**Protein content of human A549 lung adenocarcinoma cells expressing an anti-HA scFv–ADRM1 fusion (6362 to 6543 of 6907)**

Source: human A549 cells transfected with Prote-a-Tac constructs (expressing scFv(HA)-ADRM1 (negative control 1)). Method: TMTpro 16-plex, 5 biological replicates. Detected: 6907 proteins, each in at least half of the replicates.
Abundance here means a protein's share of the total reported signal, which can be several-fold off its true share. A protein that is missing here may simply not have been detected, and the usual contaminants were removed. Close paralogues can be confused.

| rank | symbol | protein | share (ppm) |
| --- | --- | --- | --- |
| 6362 | KLHL5 | Kelch-like protein 5 | 7.6 |
| 6363 | FZD8 | Frizzled-8 | 7.6 |
| 6364 | BOD1 | Biorientation of chromosomes in cell division protein 1 | 7.5 |
| 6365 | ANGPTL4 | Angiopoietin-related protein 4 | 7.5 |
| 6366 | PYGO2 | Pygopus homolog 2 | 7.5 |
| 6367 | DCAF16 | DDB1- and CUL4-associated factor 16 | 7.5 |
| 6368 | COQ8A | Atypical kinase COQ8A, mitochondrial | 7.5 |
| 6369 | ASXL2 | Putative Polycomb group protein ASXL2 | 7.5 |
| 6370 | GM2A | Ganglioside GM2 activator | 7.5 |
| 6371 | GRB14 | Growth factor receptor-bound protein 14 | 7.5 |
| 6372 | FBRS | Probable fibrosin-1 | 7.5 |
| 6373 | ACCS | 1-aminocyclopropane-1-carboxylate synthase-like protein 1 | 7.5 |
| 6374 | FRAS1 | Extracellular matrix organizing protein FRAS1 | 7.5 |
| 6375 | NSL1 | Kinetochore-associated protein NSL1 homolog | 7.4 |
| 6376 | RAB28 | Ras-related protein Rab-28 | 7.4 |
| 6377 | PHF21A | PHD finger protein 21A | 7.4 |
| 6378 | MEIOC | Meiosis-specific coiled-coil domain-containing protein MEIOC | 7.4 |
| 6379 | BCORL1 | BCL-6 corepressor-like protein 1 | 7.4 |
| 6380 | TIMP2 | Metalloproteinase inhibitor 2 | 7.4 |
| 6381 | DTX2 | Probable E3 ubiquitin-protein ligase DTX2 | 7.4 |
| 6382 | CHDH | Choline dehydrogenase, mitochondrial | 7.4 |
| 6383 | ZFP36L2 | mRNA decay activator protein ZFP36L2 | 7.4 |
| 6384 | NUDT18 | 8-oxo-dGDP phosphatase NUDT18 | 7.4 |
| 6385 | PIK3AP1 | Phosphoinositide 3-kinase adapter protein 1 | 7.4 |
| 6386 | CHST12 | Carbohydrate sulfotransferase 12 | 7.4 |
| 6387 | TMEM63B | Mechanosensitive cation channel TMEM63B | 7.4 |
| 6388 | MARVELD2 | MARVEL domain-containing protein 2 | 7.3 |
| 6389 | DNAJC14 | DnaJ homolog subfamily C member 14 | 7.3 |
| 6390 | CRACD | Capping protein-inhibiting regulator of actin dynamics | 7.3 |
| 6391 | GABPB1 | GA-binding protein subunit beta-1 | 7.3 |
| 6392 | TERF1 | Telomeric repeat-binding factor 1 | 7.3 |
| 6393 | ABCD1 | ATP-binding cassette sub-family D member 1 | 7.3 |
| 6394 | FGFR1 | Fibroblast growth factor receptor 1 | 7.3 |
| 6395 | ZBTB7A | Zinc finger and BTB domain-containing protein 7A | 7.3 |
| 6396 | FASTK | Fas-activated serine/threonine kinase | 7.3 |
| 6397 | NUFIP1 | FMR1-interacting protein NUFIP1 | 7.2 |
| 6398 | PKP2 | Plakophilin-2 | 7.2 |
| 6399 | ODF2 | Outer dense fiber protein 2 | 7.2 |
| 6400 | SLC26A2 | Sulfate transporter | 7.2 |
| 6401 | KLF13 | Krueppel-like factor 13 | 7.2 |
| 6402 | PRKAR1B | cAMP-dependent protein kinase type I-beta regulatory subunit | 7.2 |
| 6403 | AMFR | E3 ubiquitin-protein ligase AMFR | 7.2 |
| 6404 | FAM161A | Protein FAM161A | 7.2 |
| 6405 | PDK1 | [Pyruvate dehydrogenase (acetyl-transferring)] kinase isozyme 1, mitochondrial | 7.2 |
| 6406 | MB | Myoglobin | 7.2 |
| 6407 | ZDHHC3 | Palmitoyltransferase ZDHHC3 | 7.1 |
| 6408 | MCM10 | Protein MCM10 homolog | 7.1 |
| 6409 | TFAP4 | Transcription factor AP-4 | 7.1 |
| 6410 | REXO1 | RNA exonuclease 1 homolog | 7.1 |
| 6411 | AP5S1 | AP-5 complex subunit sigma-1 | 7.1 |
| 6412 | BRF1 | Transcription factor IIIB 90 kDa subunit | 7.1 |
| 6413 | KIF3C | Kinesin-like protein KIF3C | 7.1 |
| 6414 | CPEB4 | Cytoplasmic polyadenylation element-binding protein 4 | 7.1 |
| 6415 | SPINDOC | Spindlin interactor and repressor of chromatin-binding protein | 7.1 |
| 6416 | SLC35D1 | Nucleotide sugar transporter SLC35D1 | 7 |
| 6417 | MBIP | MAP3K12-binding inhibitory protein 1 | 7 |
| 6418 | SMIM13 | Small integral membrane protein 13 | 7 |
| 6419 | CELSR1 | Cadherin EGF LAG seven-pass G-type receptor 1 | 7 |
| 6420 | ADO | 2-aminoethanethiol dioxygenase | 7 |
| 6421 | SMPD2 | Sphingomyelin phosphodiesterase 2 | 7 |
| 6422 | SASS6 | Spindle assembly abnormal protein 6 homolog | 7 |
| 6423 | PHC1 | Polyhomeotic-like protein 1 | 7 |
| 6424 | MSANTD2 | Myb/SANT-like DNA-binding domain-containing protein 2 | 7 |
| 6425 | BRCA2 | Breast cancer type 2 susceptibility protein | 7 |
| 6426 | RAB5IF | GEL complex subunit OPTI | 7 |
| 6427 | ANKRD27 | Ankyrin repeat domain-containing protein 27 | 7 |
| 6428 | FOSL2 | Fos-related antigen 2 | 7 |
| 6429 | ZBTB40 | Zinc finger and BTB domain-containing protein 40 | 6.9 |
| 6430 | SAV1 | Protein salvador homolog 1 | 6.9 |
| 6431 | CCDC167 | Coiled-coil domain-containing protein 167 | 6.9 |
| 6432 | SCD5 | Stearoyl-CoA desaturase 5 | 6.9 |
| 6433 | ARL13B | ADP-ribosylation factor-like protein 13B | 6.9 |
| 6434 | GPC6 | Glypican-6 | 6.9 |
| 6435 | BRSK2 | Serine/threonine-protein kinase BRSK2 | 6.9 |
| 6436 | TMCC1 | Transmembrane and coiled-coil domains protein 1 | 6.9 |
| 6437 | GPRC5B | G-protein coupled receptor family C group 5 member B | 6.9 |
| 6438 | FARS2 | Phenylalanine--tRNA ligase, mitochondrial | 6.8 |
| 6439 | CLGN | Calmegin | 6.8 |
| 6440 | PDSS2 | All trans-polyprenyl-diphosphate synthase PDSS2 | 6.8 |
| 6441 | EVL | Ena/VASP-like protein | 6.8 |
| 6442 | NR2F6 | Nuclear receptor subfamily 2 group F member 6 | 6.8 |
| 6443 | ASRGL1 | Isoaspartyl peptidase/L-asparaginase | 6.8 |
| 6444 | IFT52 | Intraflagellar transport protein 52 homolog | 6.8 |
| 6445 | GRAMD4 | GRAM domain-containing protein 4 | 6.8 |
| 6446 | HERC6 | Probable E3 ubiquitin-protein ligase HERC6 | 6.8 |
| 6447 | SYNC | Syncoilin | 6.8 |
| 6448 | EID2 | EP300-interacting inhibitor of differentiation 2 | 6.8 |
| 6449 | CRYL1 | Lambda-crystallin homolog | 6.8 |
| 6450 | FBXL8 | F-box/LRR-repeat protein 8 | 6.7 |
| 6451 | APBB1 | Amyloid beta precursor protein binding family B member 1 | 6.7 |
| 6452 | TTC31 | Tetratricopeptide repeat protein 31 | 6.7 |
| 6453 | SLC15A4 | Solute carrier family 15 member 4 | 6.7 |
| 6454 | OGFOD2 | 2-oxoglutarate and iron-dependent oxygenase domain-containing protein 2 | 6.7 |
| 6455 | SDHAF4 | Succinate dehydrogenase assembly factor 4, mitochondrial | 6.7 |
| 6456 | RANBP6 | Ran-binding protein 6 | 6.7 |
| 6457 | BBS2 | BBSome complex member BBS2 | 6.7 |
| 6458 | XRCC3 | DNA repair protein XRCC3 | 6.7 |
| 6459 | SENP8 | Sentrin-specific protease 8 | 6.7 |
| 6460 | LIMK1 | LIM domain kinase 1 | 6.7 |
| 6461 | KATNIP | Katanin-interacting protein | 6.7 |
| 6462 | BDP1 | Transcription factor TFIIIB component B'' homolog | 6.7 |
| 6463 | ZFP91 | E3 ubiquitin-protein ligase ZFP91 | 6.6 |
| 6464 | ZC3H3 | Zinc finger CCCH domain-containing protein 3 | 6.6 |
| 6465 | IFT80 | Intraflagellar transport protein 80 homolog | 6.6 |
| 6466 | SYP | Synaptophysin | 6.6 |
| 6467 | SAPCD2 | Suppressor APC domain-containing protein 2 | 6.6 |
| 6468 | CMTR2 | Cap-specific mRNA (nucleoside-2'-O-)-methyltransferase 2 | 6.6 |
| 6469 | FBLN1 | Fibulin-1 | 6.6 |
| 6470 | LRRC8E | Volume-regulated anion channel subunit LRRC8E | 6.6 |
| 6471 | C2orf69 | Mitochondrial protein C2orf69 | 6.6 |
| 6472 | NUDT7 | Peroxisomal coenzyme A diphosphatase NUDT7 | 6.6 |
| 6473 | CDR2 | Cerebellar degeneration-related protein 2 | 6.6 |
| 6474 | SREBF1 | Sterol regulatory element-binding protein 1 | 6.6 |
| 6475 | FBXO2 | F-box only protein 2 | 6.6 |
| 6476 | VMA22 | Vacuolar ATPase assembly protein VMA22 | 6.6 |
| 6477 | BLZF1 | Golgin-45 | 6.6 |
| 6478 | POGLUT2 | Protein O-glucosyltransferase 2 | 6.6 |
| 6479 | SLC12A6 | Solute carrier family 12 member 6 | 6.6 |
| 6480 | CHPF2 | Chondroitin sulfate glucuronyltransferase | 6.5 |
| 6481 | HNF1B | Hepatocyte nuclear factor 1-beta | 6.5 |
| 6482 | NCR3LG1 | Natural cytotoxicity triggering receptor 3 ligand 1 | 6.5 |
| 6483 | PHF8 | Histone lysine demethylase PHF8 | 6.5 |
| 6484 | LRRK2 | Leucine-rich repeat serine/threonine-protein kinase 2 | 6.5 |
| 6485 | WWOX | WW domain-containing oxidoreductase | 6.5 |
| 6486 | ZSCAN5A | Zinc finger and SCAN domain-containing protein 5A | 6.5 |
| 6487 | MMAA | Methylmalonic aciduria type A protein, mitochondrial | 6.5 |
| 6488 | PKMYT1 | Membrane-associated tyrosine- and threonine-specific cdc2-inhibitory kinase | 6.5 |
| 6489 | BICD1 | Protein bicaudal D homolog 1 | 6.4 |
| 6490 | FBXL19 | F-box/LRR-repeat protein 19 | 6.4 |
| 6491 | MTO1 | 5-taurinomethyluridine-[tRNA] synthase subunit MTO1, mitochondrial | 6.4 |
| 6492 | CCND3 | G1/S-specific cyclin-D3 | 6.4 |
| 6493 | DAB2IP | Disabled homolog 2-interacting protein | 6.4 |
| 6494 | CCDC77 | Coiled-coil domain-containing protein 77 | 6.4 |
| 6495 | PJA2 | E3 ubiquitin-protein ligase Praja-2 | 6.4 |
| 6496 | UBE2W | Ubiquitin-conjugating enzyme E2 W | 6.4 |
| 6497 | SPICE1 | Spindle and centriole-associated protein 1 | 6.4 |
| 6498 | CRELD1 | Protein disulfide isomerase CRELD1 | 6.4 |
| 6499 | ANKRD2 | Ankyrin repeat domain-containing protein 2 | 6.4 |
| 6500 | PTPRD | Receptor-type tyrosine-protein phosphatase delta | 6.4 |
| 6501 | MCRIP2 | MAPK regulated corepressor interacting protein 2 | 6.4 |
| 6502 | UQCC4 | Ubiquinol-cytochrome c reductase complex assembly factor 4 | 6.4 |
| 6503 | PGPEP1 | Pyroglutamyl-peptidase 1 | 6.3 |
| 6504 | HMCES | Abasic site processing protein HMCES | 6.3 |
| 6505 | PLEKHO2 | Pleckstrin homology domain-containing family O member 2 | 6.3 |
| 6506 | PPP3CC | Serine/threonine-protein phosphatase 2B catalytic subunit gamma isoform | 6.3 |
| 6507 | DHX40 | Probable ATP-dependent RNA helicase DHX40 | 6.3 |
| 6508 | UBE3B | Ubiquitin-protein ligase E3B | 6.3 |
| 6509 | KAT6A | Histone acetyltransferase KAT6A | 6.3 |
| 6510 | FERRY3 | Ferry endosomal RAB5 effector complex subunit 3 | 6.3 |
| 6511 | CBLB | E3 ubiquitin-protein ligase CBL-B | 6.3 |
| 6512 | ZMYM1 | Zinc finger MYM-type protein 1 | 6.3 |
| 6513 | NFATC3 | Nuclear factor of activated T-cells, cytoplasmic 3 | 6.3 |
| 6514 | LCOR | Ligand-dependent corepressor | 6.3 |
| 6515 | BBC3 | Bcl-2-binding component 3, isoforms 1/2 | 6.2 |
| 6516 | POU3F2 | POU domain, class 3, transcription factor 2 | 6.2 |
| 6517 | RASSF8 | Ras association domain-containing protein 8 | 6.2 |
| 6518 | VRK3 | Serine/threonine-protein kinase VRK3 | 6.2 |
| 6519 | NFRKB | Nuclear factor related to kappa-B-binding protein | 6.2 |
| 6520 | ZNF511 | Zinc finger protein 511 | 6.2 |
| 6521 | TSC22D2 | TSC22 domain family protein 2 | 6.2 |
| 6522 | AK7 | Adenylate kinase 7 | 6.2 |
| 6523 | CHN1 | N-chimaerin | 6.2 |
| 6524 | TRPM7 | Transient receptor potential cation channel subfamily M member 7 | 6.2 |
| 6525 | MAP4K2 | Mitogen-activated protein kinase kinase kinase kinase 2 | 6.2 |
| 6526 | CDC25C | M-phase inducer phosphatase 3 | 6.1 |
| 6527 | MSL1 | Male-specific lethal 1 homolog | 6.1 |
| 6528 | STXBP5 | Syntaxin-binding protein 5 | 6.1 |
| 6529 | CCDC88C | Protein Daple | 6.1 |
| 6530 | RXRB | Retinoic acid receptor RXR-beta | 6.1 |
| 6531 | ARID3B | AT-rich interactive domain-containing protein 3B | 6.1 |
| 6532 | ENOX1 | Ecto-NOX disulfide-thiol exchanger 1 | 6.1 |
| 6533 | REFSEQ:XP_001252647 | (Bos taurus) similar to endopin 2B | 6.1 |
| 6534 | FAM219A | Protein FAM219A | 6.1 |
| 6535 | CEP120 | Centrosomal protein of 120 kDa | 6 |
| 6536 | MED13 | Mediator of RNA polymerase II transcription subunit 13 | 6 |
| 6537 | LIN54 | Protein lin-54 homolog | 6 |
| 6538 | ZNF703 | Zinc finger protein 703 | 6 |
| 6539 | ATF6 | Cyclic AMP-dependent transcription factor ATF-6 alpha | 6 |
| 6540 | TMEM38B | Trimeric intracellular cation channel type B | 6 |
| 6541 | MAP3K6 | Mitogen-activated protein kinase kinase kinase 6 | 6 |
| 6542 | ZNF462 | Zinc finger protein 462 | 6 |
| 6543 | TLCD4 | TLC domain-containing protein 4 | 5.9 |